Rhodotorula toruloides TIF34 – Eukaryotic translation initiation factor 3 subunit I

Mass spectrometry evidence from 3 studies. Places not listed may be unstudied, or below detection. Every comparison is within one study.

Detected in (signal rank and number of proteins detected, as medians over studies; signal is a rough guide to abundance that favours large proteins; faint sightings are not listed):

cultured cells	#420 of 2800 (3 studies, 320 to 470)

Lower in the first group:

Rhodotorula toruloides cells grown on xylose in batch bioreactors | 120 h stationary phase vs 48 h exponential phase | 1.8-fold (n=3)
Rhodotorula toruloides cells grown on xylose in batch bioreactors | 168 h late stationary phase vs 48 h exponential phase | 1.8-fold (n=3)